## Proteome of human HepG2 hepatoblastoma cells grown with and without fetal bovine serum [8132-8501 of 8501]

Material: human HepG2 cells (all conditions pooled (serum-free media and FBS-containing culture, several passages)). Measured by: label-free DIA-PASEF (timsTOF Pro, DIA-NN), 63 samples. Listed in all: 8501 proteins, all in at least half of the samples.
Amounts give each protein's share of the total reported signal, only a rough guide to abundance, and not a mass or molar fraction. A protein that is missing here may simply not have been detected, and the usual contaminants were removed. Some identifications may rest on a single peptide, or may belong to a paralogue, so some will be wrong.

rank,symbol,name,abundance (ppm)
8132,NRSN2,Neurensin-2,2.9
8133,ZNF845,Zinc finger protein 845,2.9
8134,ARL14EP,ARL14 effector protein,2.9
8135,TEP1,Telomerase protein component 1,2.9
8136,SCML1,Sex comb on midleg-like protein 1,2.9
8137,RHOBTB3,Rho-related BTB domain-containing protein 3,2.9
8138,CENPX,Centromere protein X,2.9
8139,SIRPB1,Signal-regulatory protein beta-1,2.9
8140,SMURF2,E3 ubiquitin-protein ligase SMURF2,2.9
8141,NRP2,Neuropilin-2,2.9
8142,ERICH1,Glutamate-rich protein 1,2.9
8143,JMJD7,Bifunctional peptidase and (3S)-lysyl hydroxylase JMJD7,2.9
8144,ZNF563,Zinc finger protein 563,2.8
8145,BTBD3,BTB/POZ domain-containing protein 3,2.8
8146,SETD5,Histone-lysine N-methyltransferase SETD5,2.8
8147,LIFR,Leukemia inhibitory factor receptor,2.8
8148,FAM193B,Protein FAM193B,2.8
8149,AHNAK2,Protein AHNAK2,2.8
8150,BTRC,F-box/WD repeat-containing protein 1A,2.8
8151,SENP2,Sentrin-specific protease 2,2.8
8152,HPS4,BLOC-3 complex member HPS4,2.8
8153,NFKBIB,NF-kappa-B inhibitor beta,2.8
8154,STRADA,STE20-related kinase adapter protein alpha,2.8
8155,BTN3A3,Butyrophilin subfamily 3 member A3,2.8
8156,GTF2IRD1,General transcription factor II-I repeat domain-containing protein 1,2.8
8157,MAML1,Mastermind-like protein 1,2.8
8158,CD99L2,CD99 antigen-like protein 2,2.8
8159,RNF146,E3 ubiquitin-protein ligase RNF146,2.8
8160,SIAH1,E3 ubiquitin-protein ligase SIAH1,2.8
8161,GRIA4,Glutamate receptor 4,2.8
8162,LRR1,Leucine-rich repeat protein 1,2.7
8163,AFAP1,Actin filament-associated protein 1,2.7
8164,MAP2K5,Dual specificity mitogen-activated protein kinase kinase 5,2.7
8165,CCDC138,Coiled-coil domain-containing protein 138,2.7
8166,PPIP5K1,Inositol hexakisphosphate and diphosphoinositol-pentakisphosphate kinase 1,2.7
8167,QSOX1,Sulfhydryl oxidase 1,2.7
8168,MRFAP1L1/MRFAP1,MORF4 family-associated protein 1-like 1,2.7
8169,KIF18A,Kinesin-like protein KIF18A,2.7
8170,MBD6,Methyl-CpG-binding domain protein 6,2.7
8171,WDTC1,WD and tetratricopeptide repeats protein 1,2.7
8172,TMEM231,Transmembrane protein 231,2.7
8173,SLC10A5,Sodium/bile acid cotransporter 5,2.7
8174,DNAAF9,Dynein axonemal assembly factor 9,2.7
8175,TMEM141,Transmembrane protein 141,2.7
8176,MRNIP,MRN complex-interacting protein,2.7
8177,TNRC6C,Trinucleotide repeat-containing gene 6C protein,2.7
8178,ZNF70,Zinc finger protein 70,2.7
8179,SS18L2,SS18-like protein 2,2.7
8180,ULK1,Serine/threonine-protein kinase ULK1,2.7
8181,SHCBP1,SHC SH2 domain-binding protein 1,2.7
8182,EMILIN1,EMILIN-1,2.7
8183,STOML1,Stomatin-like protein 1,2.7
8184,PCNX1,Pecanex-like protein 1,2.7
8185,PPP1R13B,Apoptosis-stimulating of p53 protein 1,2.6
8186,CYB5D2,Neuferricin,2.6
8187,DISC1,Disrupted in schizophrenia 1 protein,2.6
8188,NYNRIN,Protein NYNRIN,2.6
8189,OBI1,ORC ubiquitin ligase 1,2.6
8190,EGR1,Early growth response protein 1,2.6
8191,SFR1,Swi5-dependent recombination DNA repair protein 1 homolog,2.6
8192,ARHGEF26,Rho guanine nucleotide exchange factor 26,2.6
8193,CYP4F3,Cytochrome P450 4F3,2.6
8194,DERPC,Decreased expression in renal and prostate cancer protein,2.6
8195,SAMD8,Sphingomyelin synthase-related protein 1,2.6
8196,HEMK1,MTRF1L release factor glutamine methyltransferase,2.6
8197,MYO9A,Unconventional myosin-IXa,2.6
8198,PODXL2,Podocalyxin-like protein 2,2.6
8199,ADAM22,Disintegrin and metalloproteinase domain-containing protein 22,2.6
8200,DNAL1,Dynein axonemal light chain 1,2.6
8201,PLP2,Proteolipid protein 2,2.6
8202,ZFP3,Zinc finger protein 3 homolog,2.6
8203,IER3,Radiation-inducible immediate-early gene IEX-1,2.6
8204,MYOCD,Myocardin,2.5
8205,HDAC10,Polyamine deacetylase HDAC10,2.5
8206,COL6A1,Collagen alpha-1(VI) chain,2.5
8207,NKAPD1,Uncharacterized protein NKAPD1,2.5
8208,CRACD,Capping protein-inhibiting regulator of actin dynamics,2.5
8209,SLC35F2,Solute carrier family 35 member F2,2.5
8210,CPB2,Carboxypeptidase B2,2.5
8211,ATXN7,Ataxin-7,2.5
8212,SMTN,Smoothelin,2.5
8213,LURAP1L,Leucine rich adaptor protein 1-like,2.5
8214,ASXL1,Polycomb group protein ASXL1,2.5
8215,PDE3A,"cGMP-inhibited 3',5'-cyclic phosphodiesterase 3A",2.5
8216,ZDHHC21,Palmitoyltransferase ZDHHC21,2.5
8217,CCDC92,Coiled-coil domain-containing protein 92,2.5
8218,TEPSIN,AP-4 complex accessory subunit Tepsin,2.5
8219,TP53INP2,Tumor protein p53-inducible nuclear protein 2,2.5
8220,RESF1,Retroelement silencing factor 1,2.5
8221,UBASH3B,Ubiquitin-associated and SH3 domain-containing protein B,2.5
8222,TMEM39B,Transmembrane protein 39B,2.5
8223,MFSD14A,Hippocampus abundant transcript 1 protein,2.5
8224,SPINK1,Serine protease inhibitor Kazal-type 1,2.5
8225,MTSS1,Protein MTSS 1,2.4
8226,SLC36A4,Neutral amino acid uniporter 4,2.4
8227,ZNF616,Zinc finger protein 616,2.4
8228,FAM204A,Protein FAM204A,2.4
8229,MAPK12,Mitogen-activated protein kinase 12,2.4
8230,RIC8B,Chaperone Ric-8B,2.4
8231,SPECC1,Cytospin-B,2.4
8232,RRAGD,Ras-related GTP-binding protein D,2.4
8233,TSPAN4,Tetraspanin-4,2.4
8234,PERP,p53 apoptosis effector related to PMP-22,2.4
8235,JPH4,Junctophilin-4,2.4
8236,KDM7A,Lysine-specific demethylase 7A,2.4
8237,ALKBH3,Alpha-ketoglutarate-dependent dioxygenase alkB homolog 3,2.4
8238,AREG,Amphiregulin,2.4
8239,FIGNL1,Fidgetin-like protein 1,2.4
8240,GLIPR2,Golgi-associated plant pathogenesis-related protein 1,2.4
8241,HMGXB3,HMG domain-containing protein 3,2.4
8242,USP54,Ubiquitin carboxyl-terminal hydrolase 54,2.4
8243,TFDP3,Transcription factor Dp family member 3,2.4
8244,TINAGL1,Tubulointerstitial nephritis antigen-like,2.4
8245,OCC1,Overexpressed in colon carcinoma 1 protein,2.3
8246,TPBG,Trophoblast glycoprotein,2.3
8247,TCAIM,"T-cell activation inhibitor, mitochondrial",2.3
8248,SPRED1,"Sprouty-related, EVH1 domain-containing protein 1",2.3
8249,ZNF654,Zinc finger protein 654,2.3
8250,CCNQ,Cyclin-Q,2.3
8251,INO80D,INO80 complex subunit D,2.3
8252,DET1,DET1 homolog,2.3
8253,CRTC2,CREB-regulated transcription coactivator 2,2.3
8254,CEP97,Centrosomal protein of 97 kDa,2.3
8255,TGFB1I1,Transforming growth factor beta-1-induced transcript 1 protein,2.3
8256,STARD5,StAR-related lipid transfer protein 5,2.3
8257,SREBF1,Sterol regulatory element-binding protein 1,2.3
8258,ATL1,Atlastin-1,2.3
8259,PKMYT1,Membrane-associated tyrosine- and threonine-specific cdc2-inhibitory kinase,2.2
8260,UBE3D,E3 ubiquitin-protein ligase E3D,2.2
8261,CEP120,Centrosomal protein of 120 kDa,2.2
8262,NFYA,Nuclear transcription factor Y subunit alpha,2.2
8263,IGLL5/IGLC1/IGLC2/…,Immunoglobulin lambda-like polypeptide 5,2.2
8264,TRIM44,Tripartite motif-containing protein 44,2.2
8265,RILPL1,RILP-like protein 1,2.2
8266,RAD51D,DNA repair protein RAD51 homolog 4,2.2
8267,ZSCAN25,Zinc finger and SCAN domain-containing protein 25,2.2
8268,TMEM184A,Transmembrane protein 184A,2.2
8269,REXO1,RNA exonuclease 1 homolog,2.2
8270,FUT4,"Alpha-(1,3)-fucosyltransferase 4",2.2
8271,TRIM50,E3 ubiquitin-protein ligase TRIM50,2.2
8272,B3GNT3,"N-acetyllactosaminide beta-1,3-N-acetylglucosaminyltransferase 3",2.2
8273,C1orf53,Uncharacterized protein C1orf53,2.2
8274,DNAJC14,DnaJ homolog subfamily C member 14,2.2
8275,VSIG10L,V-set and immunoglobulin domain-containing protein 10-like,2.2
8276,C8orf76,Uncharacterized protein C8orf76,2.2
8277,ANTXR1,Anthrax toxin receptor 1,2.2
8278,SLC1A2,Excitatory amino acid transporter 2,2.2
8279,ZBED5,Zinc finger BED domain-containing protein 5,2.2
8280,TRIM37,E3 ubiquitin-protein ligase TRIM37,2.2
8281,RPS6KA5,Ribosomal protein S6 kinase alpha-5,2.2
8282,MIGA2,Mitoguardin 2,2.2
8283,RNF41,E3 ubiquitin-protein ligase NRDP1,2.2
8284,ZNF431,Zinc finger protein 431,2.2
8285,LPIN1,Phosphatidate phosphatase LPIN1,2.1
8286,GDF7,Growth/differentiation factor 7,2.1
8287,TNFRSF10D,Tumor necrosis factor receptor superfamily member 10D,2.1
8288,CEP57,Centrosomal protein of 57 kDa,2.1
8289,SMCO4,Single-pass membrane and coiled-coil domain-containing protein 4,2.1
8290,MEIS2,Homeobox protein Meis2,2.1
8291,BUB1,Mitotic checkpoint serine/threonine-protein kinase BUB1,2.1
8292,PRR11,Proline-rich protein 11,2.1
8293,TRIM36,E3 ubiquitin-protein ligase TRIM36,2.1
8294,C9orf40,Uncharacterized protein C9orf40,2.1
8295,KNL1,Outer kinetochore KNL1 complex subunit KNL1,2.1
8296,LEPROTL1,Leptin receptor overlapping transcript-like 1,2.1
8297,CTSS,Cathepsin S,2.1
8298,LRRC8B,Volume-regulated anion channel subunit LRRC8B,2.1
8299,DRAM2,DNA damage-regulated autophagy modulator protein 2,2.1
8300,FAM200C,Protein FAM200C,2.1
8301,ARHGAP42,Rho GTPase-activating protein 42,2.1
8302,DPYD,Dihydropyrimidine dehydrogenase [NADP(+)],2.1
8303,RUNX1,Runt-related transcription factor 1,2
8304,SUSD6,Sushi domain-containing protein 6,2
8305,LEPROT,Leptin receptor gene-related protein,2
8306,ZBTB44,Zinc finger and BTB domain-containing protein 44,2
8307,ZNF408,Zinc finger protein 408,2
8308,LIMK1,LIM domain kinase 1,2
8309,ZBTB20,Zinc finger and BTB domain-containing protein 20,2
8310,ARMC7,Armadillo repeat-containing protein 7,2
8311,BMP1,Bone morphogenetic protein 1,2
8312,FLVCR2,Choline/ethanolamine transporter FLVCR2,2
8313,CHAC2,Glutathione-specific gamma-glutamylcyclotransferase 2,2
8314,C11orf52,Uncharacterized protein C11orf52,2
8315,WDR24,GATOR2 complex protein WDR24,2
8316,SNAP47,Synaptosomal-associated protein 47,1.9
8317,SALL2,Sal-like protein 2,1.9
8318,LMBRD1,Lysosomal cobalamin transport escort protein LMBD1,1.9
8319,SMPDL3B,Acid sphingomyelinase-like phosphodiesterase 3b,1.9
8320,SH3RF1,E3 ubiquitin-protein ligase SH3RF1,1.9
8321,AKNA,Microtubule organization protein AKNA,1.9
8322,AIFM3,Apoptosis-inducing factor 3,1.9
8323,AMN1,Protein AMN1 homolog,1.9
8324,GALNT16,Polypeptide N-acetylgalactosaminyltransferase 16,1.9
8325,MIGA1,Mitoguardin 1,1.9
8326,KDM4C,Lysine-specific demethylase 4C,1.9
8327,RNF166,E3 ubiquitin-protein ligase RNF166,1.9
8328,ZNF365,Protein ZNF365,1.8
8329,ZNF780A,Zinc finger protein 780A,1.8
8330,ZFAND2A,AN1-type zinc finger protein 2A,1.8
8331,GNMT,Glycine N-methyltransferase,1.8
8332,RFNG,"Beta-1,3-N-acetylglucosaminyltransferase radical fringe",1.8
8333,NR1H4,Bile acid receptor,1.8
8334,TFPT,TCF3 fusion partner,1.8
8335,LITAF,Lipopolysaccharide-induced tumor necrosis factor-alpha factor,1.8
8336,ATF4,Cyclic AMP-dependent transcription factor ATF-4,1.8
8337,ZDHHC14,Palmitoyltransferase ZDHHC14,1.8
8338,KRCC1,Lysine-rich coiled-coil protein 1,1.8
8339,NR2F2,COUP transcription factor 2,1.8
8340,TNFAIP1,BTB/POZ domain-containing adapter for CUL3-mediated RhoA degradation protein 2,1.8
8341,CEP63,Centrosomal protein of 63 kDa,1.8
8342,UMAD1,UBAP1-MVB12-associated (UMA)-domain containing protein 1,1.7
8343,ZFP37,Zinc finger protein 37 homolog,1.7
8344,CORO2B,Coronin-2B,1.7
8345,CEP20,Centrosomal protein 20,1.7
8346,NUDT18,8-oxo-dGDP phosphatase NUDT18,1.7
8347,HCFC2,Host cell factor 2,1.7
8348,MSMP,Prostate-associated microseminoprotein,1.7
8349,ITFG2,KICSTOR complex protein ITFG2,1.7
8350,KCTD10,BTB/POZ domain-containing adapter for CUL3-mediated RhoA degradation protein 3,1.7
8351,NPM2,Nucleoplasmin-2,1.7
8352,XBP1,X-box-binding protein 1,1.7
8353,RECK,Reversion-inducing cysteine-rich protein with Kazal motifs,1.7
8354,ESCO2,N-acetyltransferase ESCO2,1.7
8355,PANX1,Pannexin-1,1.7
8356,HNF1B,Hepatocyte nuclear factor 1-beta,1.7
8357,TMPRSS2,Transmembrane protease serine 2,1.7
8358,PPARD,Peroxisome proliferator-activated receptor delta,1.7
8359,SYDE1,Rho GTPase-activating protein SYDE1,1.7
8360,FRMD5,FERM domain-containing protein 5,1.6
8361,RTN4RL2,Reticulon-4 receptor-like 2,1.6
8362,ELAC1,Zinc phosphodiesterase ELAC protein 1,1.6
8363,PALB2,Partner and localizer of BRCA2,1.6
8364,MRPL36,Large ribosomal subunit protein bL36m,1.6
8365,CLSPN,Claspin,1.6
8366,RNF19A,E3 ubiquitin-protein ligase RNF19A,1.6
8367,EVA1B,Protein eva-1 homolog B,1.6
8368,MTERF2,"Transcription termination factor 2, mitochondrial",1.6
8369,PAM,Peptidyl-glycine alpha-amidating monooxygenase,1.5
8370,TCF12,Transcription factor 12,1.5
8371,CDA,Cytidine deaminase,1.5
8372,NAT9,Alpha/beta-tubulin-N-acetyltransferase 9,1.5
8373,CARMIL2,"Capping protein, Arp2/3 and myosin-I linker protein 2",1.5
8374,LRRC45,Leucine-rich repeat-containing protein 45,1.5
8375,ATF7IP2,Activating transcription factor 7-interacting protein 2,1.5
8376,SPATA2,Spermatogenesis-associated protein 2,1.5
8377,STMN3,Stathmin-3,1.5
8378,ZNF684,Zinc finger protein 684,1.5
8379,PLEKHM1,Pleckstrin homology domain-containing family M member 1,1.5
8380,DNASE1L1,Deoxyribonuclease-1-like 1,1.5
8381,ABCB4,Phosphatidylcholine translocator ABCB4,1.5
8382,WASHC2C,WASH complex subunit 2C,1.5
8383,HYKK,Hydroxylysine kinase,1.5
8384,BCORL1,BCL-6 corepressor-like protein 1,1.5
8385,TSPAN31,Tetraspanin-31,1.5
8386,RNF6,E3 ubiquitin-protein ligase RNF6,1.5
8387,TBC1D1,TBC1 domain family member 1,1.5
8388,WWC1,Protein KIBRA,1.5
8389,APH1B,Gamma-secretase subunit APH-1B,1.4
8390,TSPAN33,Tetraspanin-33,1.4
8391,RNF10,E3 ubiquitin-protein ligase RNF10,1.4
8392,ARL6,ADP-ribosylation factor-like protein 6,1.4
8393,PPP1R35,Protein phosphatase 1 regulatory subunit 35,1.4
8394,VWA5A,von Willebrand factor A domain-containing protein 5A,1.4
8395,MCM8,DNA helicase MCM8,1.4
8396,RFXANK,DNA-binding protein RFXANK,1.4
8397,CCR6,C-C chemokine receptor type 6,1.4
8398,SETD1B,Histone-lysine N-methyltransferase SETD1B,1.4
8399,CEP152,Centrosomal protein of 152 kDa,1.4
8400,PSRC1,Proline/serine-rich coiled-coil protein 1,1.4
8401,STK33,Serine/threonine-protein kinase 33,1.4
8402,MLXIP,MLX-interacting protein,1.4
8403,HPR,Haptoglobin-related protein,1.3
8404,ZNF823,Zinc finger protein 823,1.3
8405,SOX12,Transcription factor SOX-12,1.3
8406,KCNJ1,ATP-sensitive inward rectifier potassium channel 1,1.3
8407,SAV1,Protein salvador homolog 1,1.3
8408,IFT81,Intraflagellar transport protein 81 homolog,1.3
8409,SPINT1,Kunitz-type protease inhibitor 1,1.3
8410,PLPP1,Phospholipid phosphatase 1,1.3
8411,CREB3,Cyclic AMP-responsive element-binding protein 3,1.3
8412,FANCG,Fanconi anemia group G protein,1.3
8413,ZKSCAN4,Zinc finger protein with KRAB and SCAN domains 4,1.3
8414,KATNBL1,KATNB1-like protein 1,1.3
8415,LTBP3,Latent-transforming growth factor beta-binding protein 3,1.2
8416,NPHP4,Nephrocystin-4,1.2
8417,RARA,Retinoic acid receptor alpha,1.2
8418,UNC119,Protein unc-119 homolog A,1.2
8419,CCDC9B,Coiled-coil domain-containing protein 9B,1.2
8420,ARHGEF39,Rho guanine nucleotide exchange factor 39,1.2
8421,C2orf42,Uncharacterized protein C2orf42,1.1
8422,USP12,Ubiquitin carboxyl-terminal hydrolase 12,1.1
8423,ELOF1,Transcription elongation factor 1 homolog,1.1
8424,RTEL1,Regulator of telomere elongation helicase 1,1.1
8425,GAL3ST1,Galactosylceramide sulfotransferase,1.1
8426,METTL25,Probable methyltransferase-like protein 25,1.1
8427,FBXL17,F-box/LRR-repeat protein 17,1.1
8428,ADAMTS4,A disintegrin and metalloproteinase with thrombospondin motifs 4,1.1
8429,GMCL1,Germ cell-less protein-like 1,1.1
8430,ZNF267,Zinc finger protein 267,1.1
8431,PPP1R12B,Protein phosphatase 1 regulatory subunit 12B,1.1
8432,RNF11,RING finger protein 11,1.1
8433,GAS2L3,GAS2-like protein 3,1.1
8434,LTBR,Tumor necrosis factor receptor superfamily member 3,1.1
8435,UTP14C,U3 small nucleolar RNA-associated protein 14 homolog C,1.1
8436,ANAPC11,Anaphase-promoting complex subunit 11,1.1
8437,SPPL3,Signal peptide peptidase-like 3,1.1
8438,ZNF888,Zinc finger protein 888,1
8439,TTC12,Tetratricopeptide repeat protein 12,1
8440,ZNF614,Zinc finger protein 614,1
8441,MFSD14B,Hippocampus abundant transcript-like protein 1,1
8442,FRMD6,FERM domain-containing protein 6,1
8443,MTBP,Mdm2-binding protein,1
8444,GRB14,Growth factor receptor-bound protein 14,0.96
8445,TCEA2,Transcription elongation factor A protein 2,0.96
8446,SH3RF2,E3 ubiquitin-protein ligase SH3RF2,0.93
8447,ZNF7,Zinc finger protein 7,0.93
8448,TULP4,Tubby-related protein 4,0.92
8449,NEIL1,Endonuclease 8-like 1,0.92
8450,ZNF566,Zinc finger protein 566,0.91
8451,ABHD2,Monoacylglycerol lipase ABHD2,0.9
8452,ZNF697,Zinc finger protein 697,0.9
8453,PJA2,E3 ubiquitin-protein ligase Praja-2,0.89
8454,C22orf39,Synaptic plasticity regulator PANTS,0.89
8455,CHST7,Carbohydrate sulfotransferase 7,0.88
8456,RGPD5,RANBP2-like and GRIP domain-containing protein 5/6,0.86
8457,SPHK2,Sphingosine kinase 2,0.85
8458,ZNF184,Zinc finger protein 184,0.85
8459,CGRRF1,Cell growth regulator with RING finger domain protein 1,0.84
8460,DUS4L,tRNA-dihydrouridine(20a/20b) synthase [NAD(P)+]-like,0.84
8461,ZBTB17,Zinc finger and BTB domain-containing protein 17,0.84
8462,GRHL1,Grainyhead-like protein 1 homolog,0.84
8463,DAP,Death-associated protein 1,0.8
8464,SSH1,Protein phosphatase Slingshot homolog 1,0.8
8465,CRYBG2,Beta/gamma crystallin domain-containing protein 2,0.8
8466,KBTBD8,Kelch repeat and BTB domain-containing protein 8,0.76
8467,TNFRSF14,Tumor necrosis factor receptor superfamily member 14,0.76
8468,MIS18BP1,Mis18-binding protein 1,0.76
8469,AGPAT2,1-acyl-sn-glycerol-3-phosphate acyltransferase beta,0.74
8470,RELB,Transcription factor RelB,0.74
8471,MDM2,E3 ubiquitin-protein ligase Mdm2,0.73
8472,ABLIM3,Actin-binding LIM protein 3,0.72
8473,CALCOCO1,Calcium-binding and coiled-coil domain-containing protein 1,0.71
8474,PELI1,E3 ubiquitin-protein ligase pellino homolog 1,0.68
8475,FAM219B,Protein FAM219B,0.67
8476,ZNF274,Neurotrophin receptor-interacting factor homolog,0.66
8477,TCF7L2,Transcription factor 7-like 2,0.66
8478,EME1,Structure-specific endonuclease subunit EME1,0.65
8479,ZNF620,Zinc finger protein 620,0.62
8480,R3HCC1L,Coiled-coil domain-containing protein R3HCC1L,0.61
8481,NGFR,Tumor necrosis factor receptor superfamily member 16,0.6
8482,NPAT,Protein NPAT,0.59
8483,PNMA1,Paraneoplastic antigen Ma1,0.59
8484,SETDB2,Histone-lysine N-methyltransferase SETDB2,0.58
8485,FAM222B,Protein FAM222B,0.57
8486,LHFPL2,LHFPL tetraspan subfamily member 2 protein,0.56
8487,RNF4,E3 ubiquitin-protein ligase RNF4,0.56
8488,MEGF9,Multiple epidermal growth factor-like domains protein 9,0.56
8489,CUEDC1,CUE domain-containing protein 1,0.56
8490,HMGN5,High mobility group nucleosome-binding domain-containing protein 5,0.53
8491,PCGF3,Polycomb group RING finger protein 3,0.52
8492,SLX4IP,Protein SLX4IP,0.51
8493,XPA,DNA repair protein complementing XP-A cells,0.43
8494,ZNF420,Zinc finger protein 420,0.43
8495,KAT6B,Histone acetyltransferase KAT6B,0.43
8496,ZBTB25,Zinc finger and BTB domain-containing protein 25,0.41
8497,SALL4,Sal-like protein 4,0.39
8498,MSX1,Homeobox protein MSX-1,0.39
8499,CDS1,Phosphatidate cytidylyltransferase 1,0.36
8500,HBP1,HMG box-containing protein 1,0.36
8501,ANO9,Anoctamin-9,0.33